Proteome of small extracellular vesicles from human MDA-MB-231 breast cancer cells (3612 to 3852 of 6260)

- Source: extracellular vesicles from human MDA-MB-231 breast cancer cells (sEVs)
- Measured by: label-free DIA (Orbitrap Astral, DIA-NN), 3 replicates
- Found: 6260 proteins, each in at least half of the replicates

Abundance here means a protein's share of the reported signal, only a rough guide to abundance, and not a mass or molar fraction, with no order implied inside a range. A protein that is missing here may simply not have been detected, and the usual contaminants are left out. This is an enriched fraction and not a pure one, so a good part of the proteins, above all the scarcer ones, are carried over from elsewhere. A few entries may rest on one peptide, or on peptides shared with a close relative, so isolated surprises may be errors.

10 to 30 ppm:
- ACADSB (Short/branched chain specific acyl-CoA dehydrogenase, mitochondrial)  usual location: mitochondrion
- ACAP2 (Arf-GAP with coiled-coil, ANK repeat and PH domain-containing protein 2)  usual location: cell membrane and endosome membrane
- ADAMTS13 (A disintegrin and metalloproteinase with thrombospondin motifs 13)  usual location: secreted
- ADCY6 (Adenylate cyclase type 6)  usual location: cell membrane and cell projection
- AGO1 (Protein argonaute-1)  usual location: cytoplasm and p-body
- AKAP17A (A-kinase anchor protein 17A)  usual location: nucleus
- ALDH1A1 (Aldehyde dehydrogenase 1A1)  usual location: cytoplasm and cytosol
- ALDH6A1 (Methylmalonate-semialdehyde/malonate-semialdehyde dehydrogenase [acylating], mitochondrial)  usual location: mitochondrion
- ALG8 (Dolichyl pyrophosphate Glc1Man9GlcNAc2 alpha-1,3-glucosyltransferase)  usual location: endoplasmic reticulum
- ALPP (Alkaline phosphatase, placental type)  usual location: cell membrane
- ANKRD17 (Ankyrin repeat domain-containing protein 17)  usual location: cytoplasm and nucleus
- ANKS1A (Ankyrin repeat and SAM domain-containing protein 1A)  usual location: cytoplasm and cell projection
- ANKZF1 (tRNA endonuclease ANKZF1)  usual location: cytoplasm
- AP5Z1 (AP-5 complex subunit zeta-1)  usual location: cytoplasm and nucleus
- ARFIP2 (Arfaptin-2)  usual location: Golgi
- ARHGEF28 (Rho guanine nucleotide exchange factor 28)  usual location: cytoplasm and cell membrane
- ARHGEF40 (Rho guanine nucleotide exchange factor 40)  usual location: cytoplasm
- ARL5B (ADP-ribosylation factor-like protein 5B)
- ARMT1 (Damage-control phosphatase ARMT1)
- ASH2L (Set1/Ash2 histone methyltransferase complex subunit ASH2)  usual location: nucleus
- B4GALT7 (Beta-1,4-galactosyltransferase 7)  usual location: Golgi
- BAZ1B (Tyrosine-protein kinase BAZ1B)  usual location: nucleus
- BCAR3 (Breast cancer anti-estrogen resistance protein 3)  usual location: cytoplasm and cell junction
- BCL2L12 (Bcl-2-like protein 12)
- BCLAF1 (Bcl-2-associated transcription factor 1)  usual location: cytoplasm and nucleus
- BMP2K (BMP-2-inducible protein kinase)  usual location: nucleus
- BRI3BP (BRI3-binding protein)  usual location: mitochondrion
- C6orf47 (Uncharacterized protein C6orf47)
- C8orf82 (UPF0598 protein C8orf82)
- CARNMT1 (Carnosine N-methyltransferase)  usual location: cytoplasm and cytosol
- CD40 (Tumor necrosis factor receptor superfamily member 5)  usual location: cell membrane and secreted
- CDK6 (Cyclin-dependent kinase 6)  usual location: cytoplasm and nucleus
- CFI (Complement factor I)  usual location: secreted and extracellular space
- CHGA (Chromogranin-A)  usual location: secreted and cytoplasmic vesicle
- CHLSN (Protein cholesin)  usual location: secreted
- CHPF (Chondroitin sulfate synthase 2)  usual location: Golgi and cytoplasm
- CHPT1 (Cholinephosphotransferase 1)  usual location: Golgi
- CHST12 (Carbohydrate sulfotransferase 12)  usual location: Golgi
- CLCN6 (H(+)/Cl(-) exchange transporter 6)  usual location: late endosome membrane
- CLSTN1 (Calsyntenin-1)  usual location: postsynaptic cell membrane and endoplasmic reticulum
- COPS7A (COP9 signalosome complex subunit 7a)  usual location: cytoplasm and nucleus
- COX7A2 (Cytochrome c oxidase subunit 7A2, mitochondrial)  usual location: mitochondrion
- CSNK1E (Casein kinase I isoform epsilon)  usual location: cytoplasm and nucleus
- CST1 (Cystatin-SN)  usual location: secreted
- CTH (Cystathionine gamma-lyase)  usual location: cytoplasm
- CTU1 (Cytoplasmic tRNA 2-thiolation protein 1)  usual location: cytoplasm
- CYBA (Cytochrome b-245 light chain)  usual location: cell membrane
- DHDDS (Dehydrodolichyl diphosphate synthase complex subunit DHDDS)  usual location: endoplasmic reticulum
- DHX36 (ATP-dependent DNA/RNA helicase DHX36)  usual location: nucleus and cytoplasm
- DNAAF10 (Dynein axonemal assembly factor 10)  usual location: dynein axonemal particle
- DNAJB2 (DnaJ homolog subfamily B member 2)  usual location: cytoplasm and nucleus
- DNAJC15 (DnaJ homolog subfamily C member 15)  usual location: mitochondrion
- DNTTIP2 (Deoxynucleotidyltransferase terminal-interacting protein 2)  usual location: nucleus and nucleolus
- DOK1 (Docking protein 1)  usual location: cytoplasm and nucleus
- DPM3 (Dolichol-phosphate mannosyltransferase subunit 3)  usual location: endoplasmic reticulum
- DPP7 (Dipeptidyl peptidase 2)  usual location: lysosome and cytoplasmic vesicle
- ECD (Protein ecdysoneless homolog)  usual location: cytoplasm and nucleus
- EHMT1 (Histone-lysine N-methyltransferase EHMT1)  usual location: nucleus and chromosome
- EIF1B (Eukaryotic translation initiation factor 1b)
- ENO3 (Beta-enolase)  usual location: cytoplasm
- EPHX2 (Bifunctional epoxide hydrolase 2)  usual location: cytoplasm and peroxisome
- ERI3 (ERI1 exoribonuclease 3)
- FAM120B (Constitutive coactivator of peroxisome proliferator-activated receptor gamma)  usual location: nucleus
- FAM20C (Extracellular serine/threonine protein kinase FAM20C)  usual location: Golgi and secreted
- FBXL20 (F-box/LRR-repeat protein 20)  usual location: cytoplasm
- FBXL8 (F-box/LRR-repeat protein 8)
- FBXO45 (F-box/SPRY domain-containing protein 1)  usual location: secreted and postsynaptic cell membrane
- FCGRT (IgG receptor FcRn large subunit p51)  usual location: cell membrane and endosome membrane
- FLAD1 (FAD synthase)  usual location: mitochondrion and cytoplasm
- FN3K (Fructosamine-3-kinase)
- FNTB (Protein farnesyltransferase subunit beta)
- FRG1 (Protein FRG1)  usual location: nucleus and cajal body
- FST (Follistatin)  usual location: secreted and nucleus
- GIT2 (ARF GTPase-activating protein GIT2)
- GLMN (Glomulin)
- GMPR (GMP reductase 1)
- GNB1L (Guanine nucleotide-binding protein subunit beta-like protein 1)  usual location: cytoplasm and nucleus
- GPAA1 (GPI-anchor transamidase component GPAA1)  usual location: endoplasmic reticulum
- GRIPAP1 (GRIP1-associated protein 1)  usual location: early endosome membrane and recycling endosome membrane
- GRN (Progranulin)  usual location: secreted and lysosome
- GTF2F1 (General transcription factor IIF subunit 1)  usual location: nucleus
- GTPBP1 (GTP-binding protein 1)  usual location: cytoplasm
- GULP1 (PTB domain-containing engulfment adapter protein 1)  usual location: cytoplasm
- HBS1L (HBS1-like protein)  usual location: cytoplasm
- HEXIM1 (Protein HEXIM1)  usual location: nucleus and cytoplasm
- HGD (Homogentisate 1,2-dioxygenase)
- HIF1AN (Hypoxia-inducible factor 1-alpha inhibitor)  usual location: nucleus and cytoplasm
- HIP1R (Huntingtin-interacting protein 1-related protein)  usual location: cytoplasm and perinuclear region
- HLA-G (HLA class I histocompatibility antigen, alpha chain G)  usual location: cell membrane and endoplasmic reticulum
- HNRNPLL (Heterogeneous nuclear ribonucleoprotein L-like)
- HS2ST1 (Heparan sulfate 2-O-sulfotransferase 1)  usual location: Golgi
- HSD17B7 (3-keto-steroid reductase/17-beta-hydroxysteroid dehydrogenase 7)  usual location: endoplasmic reticulum
- HTRA3 (Serine protease HTRA3)  usual location: secreted
- HYI (Putative hydroxypyruvate isomerase)
- IDH3B (Isocitrate dehydrogenase [NAD] subunit beta, mitochondrial)  usual location: mitochondrion
- IFI35 (Interferon-induced 35 kDa protein)  usual location: cytoplasm and nucleus
- IGBP1 (Immunoglobulin-binding protein 1)  usual location: cytoplasm
- IGF2BP3 (Insulin-like growth factor 2 mRNA-binding protein 3)  usual location: nucleus and cytoplasm
- IKBKB (Inhibitor of nuclear factor kappa-B kinase subunit beta)  usual location: cytoplasm and nucleus
- INTS6 (Integrator complex subunit 6)  usual location: nucleus and chromosome
- IQSEC1 (IQ motif and SEC7 domain-containing protein 1)  usual location: cytoplasm and nucleus
- JAG1 (Protein jagged-1)  usual location: membrane and cell membrane
- KCTD14 (BTB/POZ domain-containing protein KCTD14)
- KCTD9 (BTB/POZ domain-containing protein KCTD9)
- KHNYN (Protein KHNYN)
- KIAA1217 (Sickle tail protein homolog)  usual location: cytoplasm and cytoskeleton
- KIF15 (Kinesin-like protein KIF15)  usual location: cytoplasm and cytoskeleton
- KIF20A (Kinesin-like protein KIF20A)  usual location: Golgi and cytoplasm
- KPNA4 (Importin subunit alpha-3)  usual location: cytoplasm and nucleus
- LAT2 (Linker for activation of T-cells family member 2)  usual location: cell membrane
- LIG3 (DNA ligase 3)  usual location: mitochondrion and nucleus
- LMNB2 (Lamin-B2)  usual location: nucleus
- LMO7 (LIM domain only protein 7)
- LPIN2 (Phosphatidate phosphatase LPIN2)  usual location: nucleus and cytoplasm
- LRRK1 (Leucine-rich repeat serine/threonine-protein kinase 1)  usual location: cytoplasm and cell membrane
- LTBP4 (Latent-transforming growth factor beta-binding protein 4)  usual location: secreted and extracellular space
- MAEA (E3 ubiquitin-protein transferase MAEA)  usual location: cytoplasm and nucleus
- MAP2K4 (Dual specificity mitogen-activated protein kinase kinase 4)  usual location: cytoplasm and nucleus
- MAVS (Mitochondrial antiviral-signaling protein)  usual location: mitochondrion and peroxisome
- MED20 (Mediator of RNA polymerase II transcription subunit 20)  usual location: nucleus
- MED27 (Mediator of RNA polymerase II transcription subunit 27)  usual location: nucleus
- MLF2 (Myeloid leukemia factor 2)  usual location: cytoplasm and nucleus
- MON1B (Vacuolar fusion protein MON1 homolog B)
- MPP1 (55 kDa erythrocyte membrane protein)  usual location: cell membrane and cell projection
- MTM1 (Myotubularin)  usual location: cytoplasm and cell membrane
- MTMR12 (Myotubularin-related protein 12)  usual location: cytoplasm and sarcoplasmic reticulum
- MYCBP (c-Myc-binding protein)  usual location: cytoplasm and nucleus
- NBEAL2 (Neurobeachin-like protein 2)  usual location: endoplasmic reticulum
- NDUFV1 (NADH dehydrogenase [ubiquinone] flavoprotein 1, mitochondrial)  usual location: mitochondrion
- NEU3 (Sialidase-3)  usual location: cell membrane and membrane
- NTPCR (Cancer-related nucleoside-triphosphatase)
- NUBPL (Iron-sulfur cluster transfer protein NUBPL)  usual location: mitochondrion
- NUDCD2 (NudC domain-containing protein 2)  usual location: chromosome and centromere
- NUDT2 (Bis(5'-nucleosyl)-tetraphosphatase [asymmetrical])
- NUMBL (Numb-like protein)  usual location: cytoplasm
- NUP153 (Nuclear pore complex protein Nup153)  usual location: nucleus and nuclear pore complex
- OCC1 (Overexpressed in colon carcinoma 1 protein)
- ORC4 (Origin recognition complex subunit 4)  usual location: nucleus
- PALM2AKAP2 (PALM2-AKAP2 fusion protein)  usual location: apical cell membrane
- PAQR3 (Progestin and adipoQ receptor family member 3)  usual location: Golgi
- PCBP3 (Poly(rC)-binding protein 3)  usual location: cytoplasm
- PCDHGC3 (Protocadherin gamma-C3)  usual location: cell membrane
- PCNX1 (Pecanex-like protein 1)  usual location: membrane
- PCYOX1L (Prenylcysteine oxidase 1-like)  usual location: secreted
- PDCL (Phosducin-like protein)  usual location: cell projection and cilium
- PEA15 (Astrocytic phosphoprotein PEA-15)  usual location: cytoplasm
- PEX5 (Peroxisomal targeting signal 1 receptor)  usual location: cytoplasm and cytosol
- PHYHD1 (Phytanoyl-CoA dioxygenase domain-containing protein 1)
- PICALM (Phosphatidylinositol-binding clathrin assembly protein)  usual location: cell membrane and membrane
- PIEZO1 (Piezo-type mechanosensitive ion channel component 1)  usual location: endoplasmic reticulum and cell membrane
- PLCG2 (1-phosphatidylinositol 4,5-bisphosphate phosphodiesterase gamma-2)  usual location: membrane raft
- PLEKHA5 (Pleckstrin homology domain-containing family A member 5)  usual location: cytoplasm
- PML (Protein PML)  usual location: nucleus and nucleoplasm
- PNPO (Pyridoxine-5'-phosphate oxidase)
- POGZ (Pogo transposable element with ZNF domain)  usual location: nucleus and chromosome
- POP7 (Ribonuclease P protein subunit p20)  usual location: nucleus and nucleolus
- PPIC (Peptidyl-prolyl cis-trans isomerase C)  usual location: cytoplasm
- PPIH (Peptidyl-prolyl cis-trans isomerase H)  usual location: nucleus and cytoplasm
- PPIL4 (Peptidyl-prolyl cis-trans isomerase-like 4)  usual location: nucleus
- PPM1F (Protein phosphatase 1F)
- PPP1R18 (Phostensin)  usual location: cytoplasm and cytoskeleton
- PRAG1 (Inactive tyrosine-protein kinase PRAG1)  usual location: cytoplasm and cell junction
- PRIM1 (DNA primase small subunit)
- PRP4K (Serine/threonine-protein kinase PRP4 homolog)  usual location: nucleus and chromosome
- PRXL2B (Prostamide/prostaglandin F synthase)  usual location: cytoplasm and cytosol
- PTMS (Parathymosin)
- PUS7 (Pseudouridylate synthase 7 homolog)  usual location: nucleus
- PYCARD (Apoptosis-associated speck-like protein containing a CARD)  usual location: cytoplasm and inflammasome
- QPCTL (Glutaminyl-peptide cyclotransferase-like protein)  usual location: Golgi
- QRICH1 (Transcriptional regulator QRICH1)  usual location: nucleus and cytoplasm
- RAB27B (Ras-related protein Rab-27B)  usual location: membrane and late endosome
- RAB38 (Ras-related protein Rab-38)  usual location: cell membrane and melanosome
- RCOR1 (REST corepressor 1)  usual location: nucleus
- REPS1 (RalBP1-associated Eps domain-containing protein 1)  usual location: membrane and clathrin-coated pit
- RIT1 (GTP-binding protein Rit1)  usual location: cell membrane
- RNF126 (E3 ubiquitin-protein ligase RNF126)  usual location: cytoplasm and nucleus
- RPL7L1 (Ribosomal protein uL30-like)
- RYK (Tyrosine-protein kinase RYK)  usual location: membrane and nucleus
- S1PR1 (Sphingosine 1-phosphate receptor 1)  usual location: cell membrane and endosome
- SAE1 (SUMO-activating enzyme subunit 1)  usual location: nucleus
- SAMD9 (Sterile alpha motif domain-containing protein 9)  usual location: cytoplasm
- SARS2 (Serine--tRNA ligase, mitochondrial)  usual location: mitochondrion
- SDHB (Succinate dehydrogenase [ubiquinone] iron-sulfur subunit, mitochondrial)  usual location: mitochondrion
- SDSL (Serine dehydratase-like)
- SEC61B (Protein transport protein Sec61 subunit beta)  usual location: endoplasmic reticulum
- SEC63 (Translocation protein SEC63 homolog)  usual location: endoplasmic reticulum
- SERPINB8 (Serpin B8)  usual location: cytoplasm
- SETD7 (Histone-lysine N-methyltransferase SETD7)  usual location: nucleus and chromosome
- SFT2D3 (Vesicle transport protein SFT2C)  usual location: membrane
- SGPP1 (Sphingosine-1-phosphate phosphatase 1)  usual location: endoplasmic reticulum and cell membrane
- SHB (SH2 domain-containing adapter protein B)  usual location: cytoplasm and cell membrane
- SIGIRR (Single Ig IL-1-related receptor)  usual location: membrane
- SLC7A6 (Y+L amino acid transporter 2)  usual location: cell membrane
- SLIRP (SRA stem-loop-interacting RNA-binding protein, mitochondrial)  usual location: mitochondrion and nucleus
- SMYD5 (Protein-lysine N-trimethyltransferase SMYD5)  usual location: cytoplasm
- SOD3 (Extracellular superoxide dismutase [Cu-Zn])  usual location: secreted and extracellular space
- SORBS3 (Vinexin)  usual location: cell junction and cytoplasm
- SPC25 (Kinetochore protein Spc25)  usual location: nucleus and chromosome
- SPCS3 (Signal peptidase complex subunit 3)  usual location: endoplasmic reticulum
- SPRED2 (Sprouty-related, EVH1 domain-containing protein 2)  usual location: cell membrane and cytoplasmic vesicle
- SRPRB (Signal recognition particle receptor subunit beta)  usual location: endoplasmic reticulum
- STAU1 (Double-stranded RNA-binding protein Staufen homolog 1)  usual location: cytoplasm and rough endoplasmic reticulum
- STEEP1 (STING ER exit protein)  usual location: cytoplasm and endoplasmic reticulum
- STK25 (Serine/threonine-protein kinase 25)  usual location: cytoplasm and Golgi
- STX16 (Syntaxin-16)  usual location: Golgi and cytoplasm
- SUCLG2 (Succinate--CoA ligase [GDP-forming] subunit beta, mitochondrial)  usual location: mitochondrion
- TBC1D10B (TBC1 domain family member 10B)  usual location: cytoplasm and cell membrane
- TBC1D17 (TBC1 domain family member 17)  usual location: cytoplasmic vesicle and autophagosome
- TBRG4 (FAST kinase domain-containing protein 4)  usual location: mitochondrion
- TDP2 (Tyrosyl-DNA phosphodiesterase 2)  usual location: nucleus and pml body
- THBS4 (Thrombospondin-4)  usual location: endoplasmic reticulum and sarcoplasmic reticulum
- TMC8 (Transmembrane channel-like protein 8)  usual location: endoplasmic reticulum and Golgi
- TMEM115 (Transmembrane protein 115)  usual location: Golgi
- TMEM131 (Transmembrane protein 131)  usual location: membrane
- TMEM97 (Sigma intracellular receptor 2)  usual location: rough endoplasmic reticulum membrane and nucleus
- TMEM9B (Transmembrane protein 9B)  usual location: lysosome and early endosome membrane
- TRAPPC3 (Trafficking protein particle complex subunit 3)  usual location: Golgi and endoplasmic reticulum
- TRAPPC8 (Trafficking protein particle complex subunit 8)  usual location: Golgi
- TRNT1 (CCA tRNA nucleotidyltransferase 1, mitochondrial)  usual location: mitochondrion and cytoplasm
- TSEN2 (tRNA-splicing endonuclease subunit Sen2)  usual location: nucleus and nucleolus
- TXNDC12 (Thioredoxin domain-containing protein 12)  usual location: endoplasmic reticulum
- UBE2Q1 (Ubiquitin-conjugating enzyme E2 Q1)  usual location: nucleus and cell projection
- UCKL1 (Uridine-cytidine kinase-like 1)  usual location: cytoplasm and nucleus
- UFD1 (Ubiquitin recognition factor in ER-associated degradation protein 1)  usual location: nucleus and cytoplasm
- USP13 (Ubiquitin carboxyl-terminal hydrolase 13)  usual location: cytoplasm
- UTP25 (U3 small nucleolar RNA-associated protein 25 homolog)  usual location: nucleus and nucleolus
- UXT (Protein UXT)  usual location: cytoplasm and nucleus
- VAV2 (Guanine nucleotide exchange factor VAV2)
- VWA1 (von Willebrand factor A domain-containing protein 1)  usual location: secreted and extracellular space
- WASHC5 (WASH complex subunit 5)  usual location: cytoplasm and cytosol
- WBP1L (WW domain binding protein 1-like)  usual location: membrane
- WDR7 (WD repeat-containing protein 7)
- WRNIP1 (ATPase WRNIP1)  usual location: nucleus and cytoplasm
- XRCC4 (DNA repair protein XRCC4)  usual location: nucleus and chromosome
- XRN1 (5'-3' exoribonuclease 1)  usual location: cytoplasm
- YIF1A (Protein YIF1A)  usual location: endoplasmic reticulum and Golgi
- ZC3HAV1L (Zinc finger CCCH-type antiviral protein 1-like)
- ZMPSTE24 (CAAX prenyl protease 1 homolog)  usual location: endoplasmic reticulum and nucleus
- ZNFX1 (NFX1-type zinc finger-containing protein 1)  usual location: mitochondrion and cytoplasm
- ZNHIT2 (Zinc finger HIT domain-containing protein 2)
- ZSWIM8 (Zinc finger SWIM domain-containing protein 8)  usual location: cytoplasm and cytosol